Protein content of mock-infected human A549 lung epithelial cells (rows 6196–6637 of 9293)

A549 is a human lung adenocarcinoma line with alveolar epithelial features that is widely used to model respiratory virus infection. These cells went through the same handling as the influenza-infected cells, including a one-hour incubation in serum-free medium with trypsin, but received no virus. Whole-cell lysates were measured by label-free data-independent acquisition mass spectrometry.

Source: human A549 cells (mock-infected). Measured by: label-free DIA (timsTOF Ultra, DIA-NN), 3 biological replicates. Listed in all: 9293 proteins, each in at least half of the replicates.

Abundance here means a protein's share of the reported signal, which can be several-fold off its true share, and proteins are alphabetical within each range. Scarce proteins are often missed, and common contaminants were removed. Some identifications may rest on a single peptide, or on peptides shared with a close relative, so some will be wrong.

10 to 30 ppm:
ABCA5 (Cholesterol transporter ABCA5) [Q8WWZ7]; ABHD15 (Protein ABHD15) [Q6UXT9]; ABL1 (Tyrosine-protein kinase ABL1) [P00519]; ACBD4 (Acyl-CoA-binding domain-containing protein 4) [Q8NC06]; ACTN2 (Alpha-actinin-2) [P35609]; AJUBA (LIM domain-containing protein ajuba) [Q96IF1]; ALAD (Delta-aminolevulinic acid dehydratase) [P13716]; ALG11 (GDP-Man:Man(3)GlcNAc(2)-PP-Dol alpha-1,2-mannosyltransferase) [Q2TAA5].
ALKBH4 (Alpha-ketoglutarate-dependent dioxygenase alkB homolog 4) [Q9NXW9]; ALKBH6 (Probable RNA/DNA demethylase ALKBH6) [Q3KRA9]; AMDHD2 (N-acetylglucosamine-6-phosphate deacetylase) [Q9Y303]; ANGEL1 (Protein angel homolog 1) [Q9UNK9]; ANKIB1 (Ankyrin repeat and IBR domain-containing protein 1) [Q9P2G1]; ANKRD2 (Ankyrin repeat domain-containing protein 2) [Q9GZV1]; AP5S1 (AP-5 complex subunit sigma-1) [Q9NUS5]; ARAP3 (Arf-GAP with Rho-GAP domain, ANK repeat and PH domain-containing protein 3) [Q8WWN8].
ARHGAP21 (Rho GTPase-activating protein 21) [Q5T5U3]; ARID3A (AT-rich interactive domain-containing protein 3A) [Q99856]; ARID4A (AT-rich interactive domain-containing protein 4A) [P29374]; ARL15 (ADP-ribosylation factor-like protein 15) [Q9NXU5]; ARSB (Arylsulfatase B) [P15848]; ATN1 (Atrophin-1) [P54259]; BBS4 (BBSome complex member BBS4) [Q96RK4]; BCL2L15 (Bcl-2-like protein 15) [Q5TBC7].
BDKRB2 (B2 bradykinin receptor) [P30411]; BLOC1S6 (Biogenesis of lysosome-related organelles complex 1 subunit 6) [Q9UL45]; BLTP3A (Bridge-like lipid transfer protein family member 3A) [Q6BDS2]; BMP1 (Bone morphogenetic protein 1) [P13497]; BMP2K (BMP-2-inducible protein kinase) [Q9NSY1]; BORCS6 (BLOC-1-related complex subunit 6) [Q96GS4]; BRSK2 (Serine/threonine-protein kinase BRSK2) [Q8IWQ3]; BUB1B (Mitotic checkpoint serine/threonine-protein kinase BUB1 beta) [O60566].
C2orf49 (Ashwin) [Q9BVC5]; C2orf68 (UPF0561 protein C2orf68) [Q2NKX9]; CA13 (Carbonic anhydrase 13) [Q8N1Q1]; CA5B (Carbonic anhydrase 5B, mitochondrial) [Q9Y2D0]; CASP4 (Caspase-4) [P49662]; CBS (Cystathionine beta-synthase) [P35520]; CCM2 (Cerebral cavernous malformations 2 protein) [Q9BSQ5]; CCNA2 (Cyclin-A2) [P20248].
CD302 (CD302 antigen) [Q8IX05]; CDAN1 (Codanin-1) [Q8IWY9]; CDPF1 (Cysteine-rich DPF motif domain-containing protein 1) [Q6NVV7]; CENPH (Centromere protein H) [Q9H3R5]; CEP290 (Centrosomal protein of 290 kDa) [O15078]; CETN3 (Centrin-3) [O15182]; CFAP36 (Cilia- and flagella-associated protein 36) [Q96G28]; CHPF (Chondroitin sulfate synthase 2) [Q8IZ52].
CIBAR1 (CBY1-interacting BAR domain-containing protein 1) [A1XBS5]; CKAP2 (Cytoskeleton-associated protein 2) [Q8WWK9]; CLIP4 (CAP-Gly domain-containing linker protein 4) [Q8N3C7]; CNOT8 (CCR4-NOT transcription complex subunit 8) [Q9UFF9]; COQ3 (Ubiquinone biosynthesis O-methyltransferase, mitochondrial) [Q9NZJ6]; CORO1A (Coronin-1A) [P31146]; CPEB4 (Cytoplasmic polyadenylation element-binding protein 4) [Q17RY0]; CREG1 (Protein CREG1) [O75629].
CRMP1 (Dihydropyrimidinase-related protein 1) [Q14194]; CTNNA2 (Catenin alpha-2) [P26232]; CTTNBP2 (Cortactin-binding protein 2) [Q8WZ74]; CYLD (Ubiquitin carboxyl-terminal hydrolase CYLD) [Q9NQC7]; CYP4V2 (Cytochrome P450 4V2) [Q6ZWL3]; DAB2IP (Disabled homolog 2-interacting protein) [Q5VWQ8]; DCDC2 (Doublecortin domain-containing protein 2) [Q9UHG0]; DCP1B (mRNA-decapping enzyme 1B) [Q8IZD4].
DENND5A (DENN domain-containing protein 5A) [Q6IQ26]; DHRS13 (Dehydrogenase/reductase SDR family member 13) [Q6UX07]; DIPK2A (Divergent protein kinase domain 2A) [Q8NDZ4]; DNAAF2 (Protein kintoun) [Q9NVR5]; DNAJC16 (DnaJ homolog subfamily C member 16) [Q9Y2G8]; DOCK4 (Dedicator of cytokinesis protein 4) [Q8N1I0]; DOLPP1 (Dolichyldiphosphatase 1) [Q86YN1]; DPH6 (Diphthine--ammonia ligase) [Q7L8W6].
EIF2AK3 (Eukaryotic translation initiation factor 2-alpha kinase 3) [Q9NZJ5]; ELF1 (ETS-related transcription factor Elf-1) [P32519]; ENPP1 (Ectonucleotide pyrophosphatase/phosphodiesterase family member 1) [P22413]; EPB41L4B (Band 4.1-like protein 4B) [Q9H329]; ERCC5 (DNA excision repair protein ERCC-5) [P28715]; ESS2 (Splicing factor ESS-2 homolog) [Q96DF8]; EXOSC1 (Exosome complex component CSL4) [Q9Y3B2]; F8A1 (40-kDa huntingtin-associated protein) [P23610].
FAM135A (Protein FAM135A) [Q9P2D6]; FAM161A (Protein FAM161A) [Q3B820]; FAM20B (Glycosaminoglycan xylosylkinase) [O75063]; FAM76B (Protein FAM76B) [Q5HYJ3]; FASTKD3 (FAST kinase domain-containing protein 3, mitochondrial) [Q14CZ7]; FBRS (Probable fibrosin-1) [Q9HAH7]; FBXL2 (F-box/LRR-repeat protein 2) [Q9UKC9]; FCHSD2 (F-BAR and double SH3 domains protein 2) [O94868].
FLCN (Folliculin) [Q8NFG4]; FMN1 (Formin-1) [Q68DA7]; FOXJ2 (Forkhead box protein J2) [Q9P0K8]; FOXJ3 (Forkhead box protein J3) [Q9UPW0]; FRA10AC1 (Protein FRA10AC1) [Q70Z53]; GALNT12 (Polypeptide N-acetylgalactosaminyltransferase 12) [Q8IXK2]; GGA2 (ADP-ribosylation factor-binding protein GGA2) [Q9UJY4]; GKAP1 (G kinase-anchoring protein 1) [Q5VSY0].
GLDC (Glycine dehydrogenase (decarboxylating), mitochondrial) [P23378]; GLI2 (Zinc finger protein GLI2) [P10070]; GNA12 (Guanine nucleotide-binding protein subunit alpha-12) [Q03113]; GNG11 (Guanine nucleotide-binding protein G(I)/G(S)/G(O) subunit gamma-11) [P61952]; GNPTG (N-acetylglucosamine-1-phosphotransferase subunit gamma) [Q9UJJ9]; GON7 (EKC/KEOPS complex subunit GON7) [Q9BXV9]; GORAB (RAB6-interacting golgin) [Q5T7V8]; GPRASP2 (G-protein coupled receptor-associated sorting protein 2) [Q96D09].
GSTM4 (Glutathione S-transferase Mu 4) [Q03013]; GTF2H3 (General transcription factor IIH subunit 3) [Q13889]; HAUS3 (HAUS augmin-like complex subunit 3) [Q68CZ6]; HINT3 (Adenosine 5'-monophosphoramidase HINT3) [Q9NQE9]; HMGN2 (Non-histone chromosomal protein HMG-17) [P05204]; HNF1B (Hepatocyte nuclear factor 1-beta) [P35680]; HYKK (Hydroxylysine kinase) [A2RU49]; IDO1 (Indoleamine 2,3-dioxygenase 1) [P14902].
IFT122 (Intraflagellar transport protein 122 homolog) [Q9HBG6]; IL13RA1 (Interleukin-13 receptor subunit alpha-1) [P78552]; INAVA (Innate immunity activator protein) [Q3KP66]; INPP4A (Inositol polyphosphate-4-phosphatase type I A) [Q96PE3]; INTS5 (Integrator complex subunit 5) [Q6P9B9]; ITM2C (Integral membrane protein 2C) [Q9NQX7]; ITPR1 (Inositol 1,4,5-trisphosphate-gated calcium channel ITPR1) [Q14643]; KAT2A (Histone acetyltransferase KAT2A) [Q92830].
KAT6A (Histone acetyltransferase KAT6A) [Q92794]; KDM4B (Lysine-specific demethylase 4B) [O94953]; KDM5A (Lysine-specific demethylase 5A) [P29375]; KDM6A (Lysine-specific demethylase 6A) [O15550]; KHDRBS3 (KH domain-containing, RNA-binding, signal transduction-associated protein 3) [O75525]; KHK (Ketohexokinase) [P50053]; KIF22 (Kinesin-like protein KIF22) [Q14807]; KLHL36 (Kelch-like protein 36) [Q8N4N3].
KLHL42 (Kelch-like protein 42) [Q9P2K6]; KSR1 (Kinase suppressor of Ras 1) [Q8IVT5]; LIMK1 (LIM domain kinase 1) [P53667]; LRRC8D (Volume-regulated anion channel subunit LRRC8D) [Q7L1W4]; LYRM1 (LYR motif-containing protein 1) [O43325]; LYRM7 (Complex III assembly factor LYRM7) [Q5U5X0]; MAD2L1BP (MAD2L1-binding protein) [Q15013]; MADD (MAP kinase-activating death domain protein) [Q8WXG6].
MANBAL (Protein MANBAL) [Q9NQG1]; MAP1A (Microtubule-associated protein 1A) [P78559]; MAP2K7 (Dual specificity mitogen-activated protein kinase kinase 7) [O14733]; MARVELD2 (MARVEL domain-containing protein 2) [Q8N4S9]; MB (Myoglobin) [P02144]; MBLAC2 (Acyl-coenzyme A thioesterase MBLAC2) [Q68D91]; MCRS1 (Microspherule protein 1) [Q96EZ8]; MCUR1 (Mitochondrial calcium uniporter regulator 1) [Q96AQ8].
MED10 (Mediator of RNA polymerase II transcription subunit 10) [Q9BTT4]; MED26 (Mediator of RNA polymerase II transcription subunit 26) [O95402]; MED27 (Mediator of RNA polymerase II transcription subunit 27) [Q6P2C8]; METTL21A (Protein N-lysine methyltransferase METTL21A) [Q8WXB1]; MFSD9 (Major facilitator superfamily domain-containing protein 9) [Q8NBP5]; MIB1 (E3 ubiquitin-protein ligase MIB1) [Q86YT6]; MIER2 (Mesoderm induction early response protein 2) [Q8N344]; MKLN1 (Muskelin) [Q9UL63].
MLX (Max-like protein X) [Q9UH92]; MLXIP (MLX-interacting protein) [Q9HAP2]; MMS22L (Protein MMS22-like) [Q6ZRQ5]; MOCOS (Molybdenum cofactor sulfurase) [Q96EN8]; MRPS18C (Small ribosomal subunit protein bS18m) [Q9Y3D5]; MT-ND1 (NADH-ubiquinone oxidoreductase chain 1) [P03886]; MT-ND5 (NADH-ubiquinone oxidoreductase chain 5) [P03915]; MTFMT (Methionyl-tRNA formyltransferase, mitochondrial) [Q96DP5].
MTMR14 (Phosphatidylinositol-3,5-bisphosphate 3-phosphatase MTMR14) [Q8NCE2]; MUS81 (Structure-specific endonuclease subunit MUS81) [Q96NY9]; MYL6B (Myosin light chain 6B) [P14649]; NDRG2 (Protein NDRG2) [Q9UN36]; NES (Nestin) [P48681]; NFIB (Nuclear factor 1 B-type) [O00712]; NIPA1 (Magnesium transporter NIPA1) [Q7RTP0]; NIPAL3 (NIPA-like protein 3) [Q6P499].
NLRX1 (NLR family member X1) [Q86UT6]; NPAT (Protein NPAT) [Q14207]; NR0B1 (Nuclear receptor subfamily 0 group B member 1) [P51843]; NR4A3 (Nuclear receptor subfamily 4 group A member 3) [Q92570]; NRBP2 (Nuclear receptor-binding protein 2) [Q9NSY0]; NSL1 (Kinetochore-associated protein NSL1 homolog) [Q96IY1]; NUDT12 (NAD-capped RNA hydrolase NUDT12) [Q9BQG2]; NUDT16 (U8 snoRNA-decapping enzyme) [Q96DE0].
OBSL1 (Obscurin-like protein 1) [O75147]; OLFML2A (Olfactomedin-like protein 2A) [Q68BL7]; OVCA2 (Esterase OVCA2) [Q8WZ82]; OXCT1 (Succinyl-CoA:3-ketoacid coenzyme A transferase 1, mitochondrial) [P55809]; PABIR2 (PABIR family member 2) [Q7Z309]; PAQR3 (Progestin and adipoQ receptor family member 3) [Q6TCH7]; PCDHB2 (Protocadherin beta-2) [Q9Y5E7]; PDCD7 (Programmed cell death protein 7) [Q8N8D1].
PHKG2 (Phosphorylase b kinase gamma catalytic chain, liver/testis isoform) [P15735]; PHLDB1 (Pleckstrin homology-like domain family B member 1) [Q86UU1]; PHRF1 (PHD and RING finger domain-containing protein 1) [Q9P1Y6]; PI4K2B (Phosphatidylinositol 4-kinase type 2-beta) [Q8TCG2]; PIGN (GPI ethanolamine phosphate transferase 1) [O95427]; PIK3CB (Phosphatidylinositol 4,5-bisphosphate 3-kinase catalytic subunit beta isoform) [P42338]; PIP5K1A (Phosphatidylinositol 4-phosphate 5-kinase type-1 alpha) [Q99755]; PITPNM2 (Membrane-associated phosphatidylinositol transfer protein 2) [Q9BZ72].
PKP4 (Plakophilin-4) [Q99569]; PLPP6 (Polyisoprenoid diphosphate/phosphate phosphohydrolase PLPP6) [Q8IY26]; PMF1 (Polyamine-modulated factor 1) [Q6P1K2]; PNPLA8 (Calcium-independent phospholipase A2-gamma) [Q9NP80]; POLD2 (DNA polymerase delta subunit 2) [P49005]; PPP1R14B (Protein phosphatase 1 regulatory subunit 14B) [Q96C90]; PPP3CC (Serine/threonine-protein phosphatase 2B catalytic subunit gamma isoform) [P48454]; PRKAA2 (5'-AMP-activated protein kinase catalytic subunit alpha-2) [P54646].
PRMT7 (Protein arginine N-methyltransferase 7) [Q9NVM4]; PROSER2 (Proline and serine-rich protein 2) [Q86WR7]; PRR12 (Proline-rich protein 12) [Q9ULL5]; RAB11FIP2 (Rab11 family-interacting protein 2) [Q7L804]; RAD17 (Cell cycle checkpoint protein RAD17) [O75943]; RAD51C (DNA repair protein RAD51 homolog 3) [O43502]; RBL1 (Retinoblastoma-like protein 1) [P28749]; RBM38 (RNA-binding protein 38) [Q9H0Z9].
RBM41 (RNA-binding protein 41) [Q96IZ5]; RBPJ (Recombining binding protein suppressor of hairless) [Q06330]; RELB (Transcription factor RelB) [Q01201]; RIC8B (Chaperone Ric-8B) [Q9NVN3]; RIOK3 (Serine/threonine-protein kinase RIO3) [O14730]; RMC1 (Regulator of MON1-CCZ1 complex) [Q96DM3]; RNF10 (E3 ubiquitin-protein ligase RNF10) [Q8N5U6]; RNF111 (E3 ubiquitin-protein ligase Arkadia) [Q6ZNA4].
RNF126 (E3 ubiquitin-protein ligase RNF126) [Q9BV68]; RNF141 (RING finger protein 141) [Q8WVD5]; RNF187 (E3 ubiquitin-protein ligase RNF187) [Q5TA31]; RNF6 (E3 ubiquitin-protein ligase RNF6) [Q9Y252]; RNF7 (RING-box protein 2) [Q9UBF6]; RNPC3 (RNA-binding region-containing protein 3) [Q96LT9]; RNPEPL1 (Aminopeptidase RNPEPL1) [Q9HAU8]; ROBO1 (Roundabout homolog 1) [Q9Y6N7].
ROR1 (Inactive tyrosine-protein kinase transmembrane receptor ROR1) [Q01973]; RPAP2 (Putative RNA polymerase II subunit B1 CTD phosphatase RPAP2) [Q8IXW5]; RPF1 (Ribosome production factor 1) [Q9H9Y2]; RPGR (X-linked retinitis pigmentosa GTPase regulator) [Q92834]; RPS6KB1 (Ribosomal protein S6 kinase beta-1) [P23443]; RPS6KB2 (Ribosomal protein S6 kinase beta-2) [Q9UBS0]; RRP36 (Ribosomal RNA processing protein 36 homolog) [Q96EU6]; RSBN1L (Lysine-specific demethylase RSBN1L) [Q6PCB5].
S100A2 (Protein S100-A2) [P29034]; SAMD1 (Sterile alpha motif domain-containing protein 1) [Q6SPF0]; SAT2 (Thialysine N-epsilon-acetyltransferase) [Q96F10]; SDCCAG8 (Serologically defined colon cancer antigen 8) [Q86SQ7]; SEPTIN5 (Septin-5) [Q99719]; SETDB1 (Histone-lysine N-methyltransferase SETDB1) [Q15047]; SGCD (Delta-sarcoglycan) [Q92629]; SGK3 (Serine/threonine-protein kinase Sgk3) [Q96BR1].
SHROOM2 (Protein Shroom2) [Q13796]; SIN3B (Paired amphipathic helix protein Sin3b) [O75182]; SIRPA (Tyrosine-protein phosphatase non-receptor type substrate 1) [P78324]; SIRT6 (NAD-dependent protein deacylase sirtuin-6) [Q8N6T7]; SKA1 (SKA complex subunit 1) [Q96BD8]; SLC11A2 (Natural resistance-associated macrophage protein 2) [P49281]; SLC12A9 (Solute carrier family 12 member 9) [Q9BXP2]; SLC1A4 (Neutral amino acid transporter A) [P43007].
SLC25A19 (Mitochondrial thiamine pyrophosphate carrier) [Q9HC21]; SLC25A46 (Mitochondrial outer membrane protein SLC25A46) [Q96AG3]; SLC26A2 (Sulfate transporter) [P50443]; SLC35A3 (UDP-N-acetylglucosamine transporter) [Q9Y2D2]; SLC37A4 (Glucose-6-phosphate exchanger SLC37A4) [O43826]; SLC38A7 (Sodium-coupled neutral amino acid transporter 7) [Q9NVC3]; SLC46A1 (Proton-coupled folate transporter) [Q96NT5]; SLC67A1 (Solute carrier family 67 member A1) [Q96BI1].
SMAD1 (Mothers against decapentaplegic homolog 1) [Q15797]; SMG5 (Nonsense-mediated mRNA decay factor SMG5) [Q9UPR3]; SMN1 (Survival motor neuron protein) [Q16637]; SNX29 (Sorting nexin-29) [Q8TEQ0]; SOWAHC (Ankyrin repeat domain-containing protein SOWAHC) [Q53LP3]; SP1 (Transcription factor Sp1) [P08047]; STEAP1B (STEAP family member 1B) [Q6NZ63]; STK38L (Serine/threonine-protein kinase 38-like) [Q9Y2H1].
SUFU (Suppressor of fused homolog) [Q9UMX1]; SULT1C2 (Sulfotransferase 1C2) [O00338]; TAF12 (Transcription initiation factor TFIID subunit 12) [Q16514]; TAF1A (TATA box-binding protein-associated factor RNA polymerase I subunit A) [Q15573]; TAF1B (TATA box-binding protein-associated factor RNA polymerase I subunit B) [Q53T94]; TAF1C (TATA box-binding protein-associated factor RNA polymerase I subunit C) [Q15572]; TARBP1 (tRNA (guanosine(18)-2'-O)-methyltransferase TARBP1) [Q13395]; TASP1 (Threonine aspartase 1) [Q9H6P5].
TBCEL (Tubulin-specific chaperone cofactor E-like protein) [Q5QJ74]; TCAIM (T-cell activation inhibitor, mitochondrial) [Q8N3R3]; TCEANC2 (Transcription elongation factor A N-terminal and central domain-containing protein 2) [Q96MN5]; TCF20 (Transcription factor 20) [Q9UGU0]; TDP1 (Tyrosyl-DNA phosphodiesterase 1) [Q9NUW8]; TEDC2 (Tubulin epsilon and delta complex protein 2) [Q7L2K0]; TFDP1 (Transcription factor Dp-1) [Q14186]; THAP11 (THAP domain-containing protein 11) [Q96EK4].
TM7SF2 (Delta(14)-sterol reductase TM7SF2) [O76062]; TMEM131 (Transmembrane protein 131) [Q92545]; TMEM168 (Transmembrane protein 168) [Q9H0V1]; TMEM38B (Trimeric intracellular cation channel type B) [Q9NVV0]; TMEM87B (Transmembrane protein 87B) [Q96K49]; TMOD2 (Tropomodulin-2) [Q9NZR1]; TNFRSF10D (Tumor necrosis factor receptor superfamily member 10D) [Q9UBN6]; TNIP1 (TNFAIP3-interacting protein 1) [Q15025].
TOE1 (Target of EGR1 protein 1) [Q96GM8]; TONSL (Tonsoku-like protein) [Q96HA7]; TOPORS (E3 ubiquitin-protein ligase Topors) [Q9NS56]; TPCN1 (Two pore channel protein 1) [Q9ULQ1]; TPGS1 (Tubulin polyglutamylase complex subunit 1) [Q6ZTW0]; TRAF5 (TNF receptor-associated factor 5) [O00463]; TRERF1 (Transcriptional-regulating factor 1) [Q96PN7]; TRIM38 (E3 ubiquitin-protein ligase TRIM38) [O00635].
TRIT1 (tRNA dimethylallyltransferase) [Q9H3H1]; TRMT1 (tRNA (guanine(26)-N(2))-dimethyltransferase) [Q9NXH9]; TRMT61A (tRNA (adenine(58)-N(1))-methyltransferase catalytic subunit TRMT61A) [Q96FX7]; TTC13 (Tetratricopeptide repeat protein 13) [Q8NBP0]; TUBB2B (Tubulin beta-2B chain) [Q9BVA1]; TYK2 (Non-receptor tyrosine-protein kinase TYK2) [P29597]; UBR3 (E3 ubiquitin-protein ligase UBR3) [Q6ZT12]; UNC119 (Protein unc-119 homolog A) [Q13432].
UNC79 (Protein unc-79 homolog) [Q9P2D8]; WDR54 (WD repeat-containing protein 54) [Q9H977]; WDR91 (WD repeat-containing protein 91) [A4D1P6]; YAF2 (YY1-associated factor 2) [Q8IY57]; YJU2 (Splicing factor YJU2) [Q9BW85]; ZBTB11 (Zinc finger and BTB domain-containing protein 11) [O95625]; ZCCHC17 (Zinc finger CCHC domain-containing protein 17) [Q9NP64]; ZDHHC5 (Palmitoyltransferase ZDHHC5) [Q9C0B5].
ZFAND2B (AN1-type zinc finger protein 2B) [Q8WV99]; ZFC3H1 (Zinc finger C3H1 domain-containing protein) [O60293]; ZNF250 (Zinc finger protein 250) [P15622]; ZNF318 (Zinc finger protein 318) [Q5VUA4]; ZNF451 (E3 SUMO-protein ligase ZNF451) [Q9Y4E5]; ZNF462 (Zinc finger protein 462) [Q96JM2]; ZNF532 (Zinc finger protein 532) [Q9HCE3]; ZNF8 (Zinc finger protein 8) [P17098].
ZRANB2 (Zinc finger Ran-binding domain-containing protein 2) [O95218].

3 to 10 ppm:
ACTMAP (Actin maturation protease) [Q5BKX5]; ADSS1 (Adenylosuccinate synthetase isozyme 1) [Q8N142]; AMOTL1 (Angiomotin-like protein 1) [Q8IY63]; ANKRD27 (Ankyrin repeat domain-containing protein 27) [Q96NW4]; AP1AR (AP-1 complex-associated regulatory protein) [Q63HQ0]; APBA2 (Amyloid-beta A4 precursor protein-binding family A member 2) [Q99767]; APC (Adenomatous polyposis coli protein) [P25054]; ARHGAP29 (Rho GTPase-activating protein 29) [Q52LW3]; ATG2A (Autophagy-related protein 2 homolog A) [Q2TAZ0]; BAG4 (BAG family molecular chaperone regulator 4) [O95429]; C5orf22 (UPF0489 protein C5orf22) [Q49AR2]; CAMKK1 (Calcium/calmodulin-dependent protein kinase kinase 1) [Q8N5S9]; CBFA2T2 (Protein CBFA2T2) [O43439]; CDK16 (Cyclin-dependent kinase 16) [Q00536]; CEP164 (Centrosomal protein of 164 kDa) [Q9UPV0]; CERS5 (Ceramide synthase 5) [Q8N5B7]; CHEK1 (Serine/threonine-protein kinase Chk1) [O14757].
CLYBL (Citramalyl-CoA lyase, mitochondrial) [Q8N0X4]; DIS3L (DIS3-like exonuclease 1) [Q8TF46]; DMAC2 (Distal membrane-arm assembly complex protein 2) [Q9NW81]; DNAJC14 (DnaJ homolog subfamily C member 14) [Q6Y2X3]; DSCAML1 (Cell adhesion molecule DSCAML1) [Q8TD84]; EEF1AKMT4-ECE2 (EEF1AKMT4-ECE2 readthrough transcript protein) [P0DPD8]; EFCAB7 (EF-hand calcium-binding domain-containing protein 7) [A8K855]; ELF2 (ETS-related transcription factor Elf-2) [Q15723]; ELL (RNA polymerase II elongation factor ELL) [P55199]; EMC9 (ER membrane protein complex subunit 9) [Q9Y3B6]; FAM118B (Protein FAM118B) [Q9BPY3]; FBXO11 (F-box only protein 11) [Q86XK2]; FBXO38 (F-box only protein 38) [Q6PIJ6]; FCSK (L-fucose kinase) [Q8N0W3]; FEZ2 (Fasciculation and elongation protein zeta-2) [Q9UHY8]; FURIN (Furin) [P09958]; FUT5 (4-galactosyl-N-acetylglucosaminide 3-alpha-L-fucosyltransferase FUT5) [Q11128].
GATAD1 (GATA zinc finger domain-containing protein 1) [Q8WUU5]; GDPD1 (Lysophospholipase D GDPD1) [Q8N9F7]; GPC1 (Glypican-1) [P35052]; GRB7 (Growth factor receptor-bound protein 7) [Q14451]; HACD1 (Very-long-chain (3R)-3-hydroxyacyl-CoA dehydratase 1) [B0YJ81]; HSPG2 (Basement membrane-specific heparan sulfate proteoglycan core protein) [P98160]; IFT70A (Intraflagellar transport protein 70A) [Q86WT1]; ING4 (Inhibitor of growth protein 4) [Q9UNL4]; INTS15 (Integrator complex subunit 15) [Q96N11]; JADE1 (Protein Jade-1) [Q6IE81]; KANSL1 (KAT8 regulatory NSL complex subunit 1) [Q7Z3B3]; KAT5 (Histone acetyltransferase KAT5) [Q92993]; KATNIP (Katanin-interacting protein) [O60303]; KHDC4 (KH homology domain-containing protein 4) [Q7Z7F0]; KIAA1191 (Putative monooxygenase p33MONOX) [Q96A73]; KIF20B (Kinesin-like protein KIF20B) [Q96Q89]; KIF3C (Kinesin-like protein KIF3C) [O14782].
KLF13 (Krueppel-like factor 13) [Q9Y2Y9]; KLHL22 (Kelch-like protein 22) [Q53GT1]; KLHL25 (Kelch-like protein 25) [Q9H0H3]; LCMT2 (tRNA wybutosine-synthesizing protein 4) [O60294]; MACO1 (Macoilin) [Q8N5G2]; MAZ (Myc-associated zinc finger protein) [P56270]; MB21D2 (Nucleotidyltransferase MB21D2) [Q8IYB1]; MKS1 (Tectonic-like complex member MKS1) [Q9NXB0]; MMP7 (Matrilysin) [P09237]; MPHOSPH9 (M-phase phosphoprotein 9) [Q99550]; MRTFA (Myocardin-related transcription factor A) [Q969V6]; MSANTD2 (Myb/SANT-like DNA-binding domain-containing protein 2) [Q6P1R3]; NADK (NAD kinase) [O95544]; NDRG4 (Protein NDRG4) [Q9ULP0]; NDUFAF6 (NADH dehydrogenase (ubiquinone) complex I, assembly factor 6) [Q330K2]; NRIP1 (Nuclear receptor-interacting protein 1) [P48552]; NUSAP1 (Nucleolar and spindle-associated protein 1) [Q9BXS6].
OSBPL2 (Oxysterol-binding protein-related protein 2) [Q9H1P3]; OXLD1 (Oxidoreductase-like domain-containing protein 1) [Q5BKU9]; PALMD (Palmdelphin) [Q9NP74]; PATJ (InaD-like protein) [Q8NI35]; PCGF1 (Polycomb group RING finger protein 1) [Q9BSM1]; PEX13 (Peroxisomal membrane protein PEX13) [Q92968]; PLCD1 (1-phosphatidylinositol 4,5-bisphosphate phosphodiesterase delta-1) [P51178]; PLCG2 (1-phosphatidylinositol 4,5-bisphosphate phosphodiesterase gamma-2) [P16885]; PLEKHF2 (Pleckstrin homology domain-containing family F member 2) [Q9H8W4]; PLEKHM1 (Pleckstrin homology domain-containing family M member 1) [Q9Y4G2]; PLXND1 (Plexin-D1) [Q9Y4D7]; POLK (DNA polymerase kappa) [Q9UBT6]; POP7 (Ribonuclease P protein subunit p20) [O75817]; PRAME (Melanoma antigen preferentially expressed in tumors) [P78395]; PRMT9 (Protein arginine N-methyltransferase 9) [Q6P2P2]; PTPN14 (Tyrosine-protein phosphatase non-receptor type 14) [Q15678]; PUS7L (Pseudouridylate synthase PUS7L) [Q9H0K6].
RNASEH1 (Ribonuclease H1) [O60930]; RPP25 (Ribonuclease P protein subunit p25) [Q9BUL9]; RSPRY1 (RING finger and SPRY domain-containing protein 1) [Q96DX4]; SANBR (SANT and BTB domain regulator of class switch recombination) [Q6NSI8]; SBF2 (Myotubularin-related protein 13) [Q86WG5]; SDHAF4 (Succinate dehydrogenase assembly factor 4, mitochondrial) [Q5VUM1]; SEC11C (Signal peptidase complex catalytic subunit SEC11C) [Q9BY50]; SECISBP2L (Selenocysteine insertion sequence-binding protein 2-like) [Q93073]; SEMA3A (Semaphorin-3A) [Q14563]; SERPINE2 (Glia-derived nexin) [P07093]; SGSM1 (Small G protein signaling modulator 1) [Q2NKQ1]; SLC25A51 (Mitochondrial nicotinamide adenine dinucleotide transporter SLC25A51) [Q9H1U9]; SLC4A4 (Electrogenic sodium bicarbonate cotransporter 1) [Q9Y6R1]; SMAD5 (Mothers against decapentaplegic homolog 5) [Q99717]; SMAP2 (Stromal membrane-associated protein 2) [Q8WU79]; SMPD2 (Sphingomyelin phosphodiesterase 2) [O60906]; SNX24 (Sorting nexin-24) [Q9Y343].
SSBP3 (Single-stranded DNA-binding protein 3) [Q9BWW4]; STARD3 (StAR-related lipid transfer protein 3) [Q14849]; TBC1D9 (TBC1 domain family member 9) [Q6ZT07]; TMEM223 (Transmembrane protein 223) [A0PJW6]; TMEM258 (Dolichyl-diphosphooligosaccharide--protein glycosyltransferase subunit TMEM258) [P61165]; TMEM94 (Transmembrane protein 94) [Q12767]; TNRC6A (Trinucleotide repeat-containing gene 6A protein) [Q8NDV7]; TNS2 (Tensin-2) [Q63HR2]; TRIM11 (E3 ubiquitin-protein ligase TRIM11) [Q96F44]; TRIM68 (E3 ubiquitin-protein ligase TRIM68) [Q6AZZ1]; TRMT2B (tRNA (uracil-5-)-methyltransferase homolog B) [Q96GJ1]; TRPC4AP (Short transient receptor potential channel 4-associated protein) [Q8TEL6]; TTF1 (Transcription termination factor 1) [Q15361]; UBE3B (Ubiquitin-protein ligase E3B) [Q7Z3V4]; XRCC3 (DNA repair protein XRCC3) [O43542]; YJU2B (Probable splicing factor YJU2B) [P13994]; YY2 (Transcription factor YY2) [O15391].
ZDHHC6 (Palmitoyltransferase ZDHHC6) [Q9H6R6]; ZER1 (Protein zer-1 homolog) [Q7Z7L7].